== PS 40:8 ==

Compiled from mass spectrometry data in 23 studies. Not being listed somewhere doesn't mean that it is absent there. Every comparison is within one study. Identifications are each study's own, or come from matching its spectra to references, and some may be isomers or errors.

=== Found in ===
kidney (Mus musculus) [3 studies]
liver (Mus musculus) [3 studies]
sciatic nerve (Mus musculus) [3 studies]
brain (Mus musculus) [2 studies]
retina (Mus musculus) [2 studies]
skeletal muscle (Mus musculus) [2 studies]
eggs (Aedes albopictus) [1 study]
skeletal muscle (Homo sapiens) [1 study]
muscle (Homo sapiens) [1 study]
BT-549 cells (Homo sapiens) [1 study]
prostate (Homo sapiens) [1 study]
MIA PaCa-2 cells (Homo sapiens) [1 study]
RCC4 cells (Homo sapiens) [1 study]
brown adipose tissue (Mus musculus) [1 study]
testis (Mus musculus) [1 study]
blood plasma (Mus musculus) [1 study]
dorsal root ganglion (Mus musculus) [1 study]
epididymal adipose tissue (Mus musculus) [1 study]
cerebral cortex (Mus musculus) [1 study]
spinal cord (Mus musculus) [1 study]
blood serum (Mus musculus) [1 study]
heart (Mus musculus) [1 study]
supraspinatus muscle (Rattus norvegicus) [1 study]
blood serum (Rattus norvegicus) [1 study]
lung (Rattus norvegicus) [1 study]
cultured cells (Trypanosoma brucei brucei) [1 study]

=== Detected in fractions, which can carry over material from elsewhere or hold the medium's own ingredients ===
skeletal muscle, mitochondria (Mus musculus) [1 study]

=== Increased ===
eleostearic acid (25 µM, 8 h) vs vehicle, both with non-targeting siRNA, in human BT-549 breast cancer cells: 1.9× (n=3)
eleostearic acid (25 µM, 8 h) vs vehicle, both with ACSL1 siRNA, in human BT-549 breast cancer cells: 2× (n=3)
Fads2 knockout vs wild type, in kidney of 8-10 week old male C57BL/6J mice: 2.1× (n=3)
db/db diabetic vs db/m control, in sciatic nerve of mice: 1.9× (n=10)
Fads2 knockout vs wild type, in testis of 8-10 week old male C57BL/6J mice: 2.2× (n=3)

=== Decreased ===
Cre-positive (Myrf loss) vs Cre-negative, 12 weeks after tamoxifen, in brain of Plp1-iCKO-Myrf mice: 1.7× (n=5)
Fads2 knockout vs wild type, in liver of 8-10 week old male C57BL/6J mice: 2.1× (n=3)
Cre-positive (Myrf loss) vs Cre-negative, 12 weeks after tamoxifen, in spinal cord of Plp1-iCKO-Myrf mice: 1.7× (n=5)
Cre-positive (Myrf loss) vs Cre-negative, 18 weeks after tamoxifen, in spinal cord of Plp1-iCKO-Myrf mice: 1.8× (n=8)